== TGGT1_245490, microneme protein MIC8 in Toxoplasma gondii ==

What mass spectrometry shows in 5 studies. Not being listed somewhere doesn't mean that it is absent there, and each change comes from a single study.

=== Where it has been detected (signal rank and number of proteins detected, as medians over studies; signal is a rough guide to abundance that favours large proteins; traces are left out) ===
tachyzoites — no. 690 of 4400 (3 studies, 200 to 1200)
cultured cells — no. 700 of 2600 (1 study)

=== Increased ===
Toxoplasma gondii tachyzoites (RH dKU80 background) complemented with TgPRO, grown in human fibroblasts and isolated | 1% oxygen vs 21% oxygen, in parasites with wild-type TgPRO | 1.4-fold (n=3)
Toxoplasma gondii tachyzoites (RH dKU80 background) complemented with TgPRO, grown in human fibroblasts and isolated | 1% oxygen vs 21% oxygen, in parasites with RNA-binding-deficient TgPRO mutant | 1.4-fold (n=3)